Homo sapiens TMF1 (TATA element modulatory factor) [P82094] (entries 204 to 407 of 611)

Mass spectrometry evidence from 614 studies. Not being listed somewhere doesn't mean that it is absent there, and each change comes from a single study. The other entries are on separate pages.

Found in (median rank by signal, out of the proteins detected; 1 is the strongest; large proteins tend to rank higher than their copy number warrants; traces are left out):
- HBEC3-KT cells — rank 2400 of 4600 (1 study)
- HepG2 cells — rank 3100 of 7200 (15 studies, middle half 2000 to 3700)
- lymphoma cell lines — rank 3400 of 9100 (1 study)
- glioma stem cells — rank 3000 of 7000 (3 studies, 1700 to 3600)
- gastric cancer cell lines — rank 3100 of 7500 (1 study)
- KYSE-270 cells — rank 3300 of 8300 (1 study)
- bone marrow mesenchymal stromal cells — rank 2800 of 5800 (1 study)
- heart left ventricle — rank 2600 of 5300 (2 studies, 1100 to 4200)
- PC-3 cells — rank 3200 of 7500 (3 studies, 3000 to 5400)
- MM.1S cells — rank 2800 of 6100 (6 studies, 480 to 3600)
- CD4+ T cells — rank 3200 of 7700 (2 studies, 2900 to 3500)
- SQ20B cells — rank 2100 of 3200 (1 study)
- OPM-2 cells — rank 3300 of 8100 (1 study)
- germinal vesicle oocytes — rank 2900 of 6000 (1 study)
- U-87 MG cells — rank 3300 of 7900 (2 studies, 2900 to 3600)
- HUVEC-CS cells — rank 2900 of 5900 (1 study)
- A549-ACE2 cells (Homo sapiens with Severe acute respiratory syndrome coronavirus 2) — rank 2900 of 6000 (2 studies, 1800 to 3900)
- coronary artery smooth muscle cells — rank 2400 of 4000 (1 study)
- cerebral organoids — rank 3100 of 6800 (4 studies, 1100 to 4200)
- A549 cells (Homo sapiens with Human adenovirus C serotype 5) — rank 2800 of 5600 (1 study)
- OVCAR-3 cells — rank 3500 of 8700 (2 studies, 1900 to 5100)
- CuFi-5 cells — rank 2300 of 3700 (1 study)
- trophoblast stem cells — rank 2700 of 5200 (2 studies, 1200 to 4200)
- A431 cells — rank 3300 of 8000 (2 studies, 3200 to 3400)
- HaCaT cells — rank 3400 of 8400 (3 studies, 1300 to 5800)
- ES-2 cells — rank 2600 of 4800 (1 study)
- monocyte-derived mature dendritic cells — rank 2400 of 3900 (1 study)
- midbrain organoids — rank 3000 of 6300 (1 study)
- cholangiocytes — rank 3300 of 7500 (1 study)
- SiHa cells (Homo sapiens with Human papillomavirus type 16) — rank 2400 of 3900 (1 study)
- astrocytes (Homo sapiens with Human immunodeficiency virus 1 with Severe acute respiratory syndrome coronavirus 2) — rank 2900 of 5600 (1 study)
- AC16 cells (Homo sapiens with Severe acute respiratory syndrome coronavirus 2) — rank 2500 of 4400 (1 study)
- CaOV3 cells — rank 2700 of 5000 (1 study)
- 22Rv1 cells — rank 3100 of 6300 (4 studies, 1100 to 3800)
- NCI-H292 cells — rank 3000 of 6000 (1 study)
- cortical organoids — rank 2700 of 4900 (1 study)
- Huh1 cells — rank 3000 of 5900 (2 studies, 1300 to 4700)
- Expi293F cells — rank 2300 of 3400 (1 study)
- lung microvascular endothelial cells — rank 2600 of 4600 (1 study)
- IGROV1 cells — rank 2800 of 5200 (1 study)
- MCF10A cells — rank 3200 of 6800 (4 studies, 2800 to 5200)
- U2OS cells — rank 3400 of 7400 (9 studies, middle half 2000 to 4600)
- CD34+ hematopoietic stem/progenitor cells — rank 3300 of 7000 (1 study)
- A549 cells — rank 3300 of 7300 (18 studies, middle half 2200 to 3600)
- DAOY cells — rank 3300 of 7000 (1 study)
- cultured cancer cells — rank 3600 of 8300 (1 study)
- SK-MEL-2 cells — rank 3500 of 8000 (1 study)
- DKFZ-BT66 cells — rank 3000 of 5700 (1 study)
- OCI-AML2 cells — rank 2600 of 4400 (2 studies, 1600 to 3700)
- HAP1 cells — rank 3300 of 7100 (10 studies, middle half 2600 to 4100)
- ABC-1 cells — rank 2300 of 3300 (1 study)
- granulosa cells — rank 2900 of 5200 (2 studies, 2500 to 3200)
- myotubes — rank 2800 of 4800 (1 study)
- MNT-1 cells — rank 3000 of 5800 (2 studies, 2100 to 4000)
- SH-SY5Y cells — rank 3700 of 8700 (7 studies, 2200 to 6300)
- MFM223 and MDA-MB-231 cells — rank 3300 of 6900 (1 study)
- LX-2 cells — rank 3400 of 7300 (2 studies, 2800 to 4100)
- activated CD4+ T cells — rank 2400 of 3400 (1 study)
- Jurkat cells — rank 3500 of 7500 (8 studies, middle half 3000 to 4900)
- astrocytes (Homo sapiens with Severe acute respiratory syndrome coronavirus 2) — rank 3000 of 5600 (1 study)
- A375R cells — rank 3000 of 5600 (1 study)
- iPSC-derived endothelial cells — rank 3300 of 6700 (1 study)
- SK-MEL-147 cells — rank 3600 of 8000 (1 study)
- T cells — rank 2700 of 4400 (3 studies, 2300 to 3300)
- cervical squamous cell carcinoma cells — rank 3300 of 6300 (1 study)
- urothelial tumor cells — rank 2500 of 3700 (1 study)
- HCT116 cells — rank 3400 of 6700 (15 studies, middle half 1900 to 4000)
- dental pulp stem cells — rank 2700 of 4400 (1 study)
- astrocytes — rank 3100 of 5600 (1 study)
- AMO-1 cells — rank 3000 of 5300 (1 study)
- OKF6/TERT1 cells — rank 2600 of 4100 (1 study)
- OV81.2 cells — rank 3500 of 7200 (1 study)
- LPS141 cells — rank 3700 of 8200 (1 study)
- monocyte-derived macrophages — rank 3100 of 5800 (5 studies, 2700 to 3700)
- liver sinusoidal endothelial cells — rank 3500 of 6800 (1 study)
- left atrium — rank 3000 of 5300 (1 study)
- Ewing sarcoma cells — rank 3600 of 7300 (1 study)
- Hep3B2.1-7 cells — rank 3400 of 6600 (1 study)
- VL-17A cells — rank 3300 of 6100 (1 study)
- peripheral blood mononuclear cells — rank 3300 of 5900 (3 studies, 2600 to 3600)
- BT-474 cells — rank 3200 of 5600 (3 studies, 2000 to 5800)
- AGS cells — rank 3400 of 6400 (2 studies, 3200 to 3600)
- RPMI-8226 cells — rank 3300 of 6200 (2 studies, 2900 to 3700)
- PANC-1 cells — rank 3600 of 7200 (4 studies, 2700 to 4800)
- intestinal epithelial cell monolayers — rank 3100 of 5500 (1 study)
- lung — rank 4200 of 9800 (2 studies, 4100 to 4400)
- aortic endothelial cells — rank 3900 of 8600 (1 study)
- induced hepatocytes — rank 3300 of 5900 (1 study)
- SD-1 cells — rank 3200 of 5700 (1 study)
- left ventricle — rank 3000 of 5000 (1 study)
- urothelial tumoroids — rank 2700 of 3800 (1 study)
- liver spheroids — rank 3300 of 5900 (1 study)
- keratinocytes — rank 2900 of 4500 (2 studies, 2400 to 3400)
- microglia — rank 3700 of 7200 (1 study)
- kidney — rank 3500 of 6400 (1 study)
- esophagus — rank 3300 of 5800 (3 studies, 2000 to 3900)
- transplanted colon organoids — rank 3000 of 4700 (1 study)
- right atrium — rank 3200 of 5300 (1 study)
- OVSAHO cells — rank 3100 of 5000 (1 study)
- gingival fibroblasts (Homo sapiens with Human alphaherpesvirus 1) — rank 3200 of 5200 (1 study)
- colon — rank 3000 of 4600 (4 studies, 1600 to 3700)
- induced neurons — rank 3900 of 7800 (2 studies, 1900 to 6000)
- AC16 cells — rank 3600 of 6500 (2 studies, 3400 to 3700)
- EA.hy926 cells — rank 3900 of 7900 (2 studies, 3900 to 4000)
- U251 cells — rank 3300 of 5400 (3 studies, 2000 to 3700)
- bronchial epithelial cells (Homo sapiens with Severe acute respiratory syndrome coronavirus 2) — rank 3300 of 5400 (1 study)
- DKFZ-BT40 cells — rank 3400 of 5600 (1 study)
- NIH:OVCAR-3 cells — rank 3200 of 4900 (1 study)
- UM-UC-3 cells — rank 3200 of 5200 (1 study)
- HUVEC — rank 3600 of 6500 (5 studies, 2400 to 4800)
- NB4 cells — rank 3500 of 6000 (1 study)
- H4 cells — rank 3300 of 5100 (1 study)
- T-REx-293 cells — rank 3800 of 7100 (2 studies, 3300 to 4400)
- HT-29 cells — rank 4400 of 9100 (3 studies, 530 to 5500)
- SW620 cells — rank 3800 of 6800 (3 studies, 2600 to 4100)
- HK-2 cells (Homo sapiens with Severe acute respiratory syndrome coronavirus 2) — rank 3000 of 4300 (1 study)
- SK-N-BE(2) cells — rank 3800 of 6800 (2 studies, 2700 to 4900)
- A2780 cells — rank 4000 of 7300 (3 studies, 3200 to 4600)
- NB1 cells — rank 4200 of 8300 (2 studies, 3300 to 5200)
- H441 cells — rank 4000 of 7600 (3 studies, 1400 to 4100)
- iPSC-derived cardiomyocytes — rank 4300 of 8600 (2 studies, 3700 to 4900)
- SKOV3-IP1 cells — rank 3700 of 6300 (1 study)
- liver endothelial cells — rank 4300 of 8400 (1 study)
- endothelial colony forming cells — rank 4300 of 8300 (1 study)
- brain endothelial cells — rank 4300 of 8500 (1 study)
- pancreatic islets — rank 3200 of 4700 (3 studies, 2100 to 3800)
- DU145 cells — rank 3700 of 6200 (2 studies, 3300 to 4100)
- SKM-1 cells — rank 3600 of 6000 (1 study)
- blood outgrowth endothelial cells — rank 4300 of 8300 (1 study)
- A549-ACE2 cells (Homo sapiens with Severe acute respiratory syndrome-related coronavirus) — rank 3600 of 5700 (1 study)
- Mono-Mac-6 cells — rank 3700 of 6000 (1 study)
- BLM cells — rank 4200 of 7700 (1 study)
- LS174T cells — rank 3700 of 6000 (1 study)
- iPSC-derived macrophages — rank 4600 of 9100 (1 study)
- prostate cancer cells — rank 4400 of 8400 (2 studies, 4200 to 4500)
- prefrontal cortex — rank 4400 of 8500 (1 study)
- KM12SM cells — rank 3900 of 6700 (1 study)
- KM12C cells — rank 3900 of 6800 (1 study)
- PL-21 cells — rank 3600 of 5700 (1 study)
- low-grade serous ovarian carcinoma cell lines — rank 3600 of 5500 (1 study)
- colon mucosa — rank 3400 of 4900 (1 study)
- umbilical vein endothelial cells — rank 3800 of 6200 (2 studies, 3600 to 3900)
- lung endothelial cells — rank 4500 of 8500 (1 study)
- OECM-1 cells — rank 4000 of 6700 (1 study)
- hESC-derived organoids — rank 4100 of 7200 (1 study)
- organotypic epidermis — rank 4000 of 6700 (1 study)
- bronchial epithelial cells (Homo sapiens with Severe acute respiratory syndrome-related coronavirus) — rank 3600 of 5400 (1 study)
- PLB-985 cells — rank 3800 of 5900 (1 study)
- head and neck squamous cell carcinoma tumor — rank 4700 of 9200 (1 study)
- SK-N-BE(2) cells (Homo sapiens with Human alphaherpesvirus 3) — rank 3700 of 5600 (1 study)
- jejunal enterocytes — rank 3800 of 6200 (1 study)
- jejunal enteroids — rank 4000 of 6700 (1 study)
- kidney cortex — rank 3900 of 6200 (1 study)
- EGI-1 cells — rank 3700 of 5800 (1 study)
- cardiac endothelial cells — rank 4500 of 8400 (1 study)
- skeletal muscle — rank 3500 of 5100 (1 study)
- melanoma cells — rank 4300 of 7400 (1 study)
- SEM cells — rank 4500 of 8100 (1 study)
- patient-derived tumoroids — rank 4100 of 6600 (1 study)
- kidney endothelial cells — rank 4600 of 8500 (1 study)
- breast tumor — rank 3800 of 5800 (2 studies, 3300 to 4300)
- OE33 cells — rank 3700 of 5500 (1 study)
- SIG-M5 cells — rank 3900 of 5800 (1 study)
- induced pluripotent stem cells — rank 4500 of 7900 (9 studies, middle half 3400 to 4900)
- ML-2 cells — rank 3900 of 5800 (1 study)
- colorectal tumor — rank 4600 of 8000 (2 studies, 4200 to 5000)
- NCI-H2030 cells — rank 4000 of 6200 (1 study)
- ovarian tumor — rank 4400 of 7300 (3 studies, 4300 to 5400)
- SW1463 cells — rank 4800 of 8600 (1 study)
- exocrine pancreas — rank 4200 of 6700 (1 study)
- peripheral blood leukemia cells — rank 3900 of 5600 (1 study)
- H1299 cells — rank 4500 of 7500 (2 studies, 4100 to 4900)
- MM6 cells — rank 4000 of 5900 (1 study)
- OCI-AML3 cells — rank 4100 of 6000 (1 study)
- pancreas — rank 4200 of 6200 (3 studies, 2900 to 4400)
- OCI-AML5 cells — rank 4100 of 5900 (1 study)
- pancreatic cancer cells — rank 4200 of 6300 (3 studies, 1700 to 4600)
- Ramos cells — rank 4400 of 6700 (2 studies, 4400 to 4500)
- PSN1 cells — rank 5100 of 8900 (1 study)
- colon cancer cells — rank 4200 of 6100 (1 study)
- MV4-11 cells — rank 4700 of 7000 (4 studies, 4000 to 4900)
- skin organoid epidermis — rank 4700 of 7100 (1 study)
- Merkel cell carcinoma xenograft tumor (Homo sapiens with Mus musculus) — rank 5900 of 11000 (1 study)
- kidney tubulointerstitium — rank 4700 of 6800 (1 study)
- leukemic stem/progenitor cells — rank 5100 of 7800 (1 study)
- IMR-90 cells — rank 5200 of 7500 (1 study)
- iPSC-derived dopaminergic neurons — rank 5700 of 8800 (1 study)

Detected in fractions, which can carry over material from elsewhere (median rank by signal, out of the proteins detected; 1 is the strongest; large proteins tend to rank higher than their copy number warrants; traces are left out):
- fibroblasts, organelles — rank 330 of 6700 (1 study)
- fibroblasts, organelles (Homo sapiens with Murine respirovirus) — rank 340 of 6700 (1 study)
- PC-3 cells, membranes — rank 340 of 4600 (1 study)
- ASC52telo cells, extracellular vesicles — rank 380 of 3700 (1 study)
- K562 cells, lysosomes — rank 400 of 3700 (1 study)
- K562 cells, lysosomal insoluble fraction — rank 470 of 3600 (1 study)
- naive pluripotent stem cells, chromatin — rank 660 of 5600 (1 study)
- fibroblasts, nucleus (Homo sapiens with Murine respirovirus) — rank 990 of 6600 (1 study)
- fibroblasts, nucleus — rank 1000 of 6600 (1 study)
- Huh7 cells, cytoplasm — rank 1000 of 5700 (1 study)
- fibroblasts, cytosol — rank 1000 of 6100 (1 study)
- HEK293T cells, lysosomes — rank 740 of 2700 (1 study)
- fibroblasts, cytosol (Homo sapiens with Murine respirovirus) — rank 1100 of 5900 (1 study)
- SH-SY5Y cells, mitochondria — rank 810 of 3000 (1 study)
- HEK293T cells, REEP5-positive ER membrane vesicles — rank 980 of 3700 (1 study)
- A549 cells, early endosomes (Homo sapiens with Influenza A virus) — rank 1600 of 7400 (1 study)
- HEK293T cells, microsomes — rank 1800 of 6400 (1 study)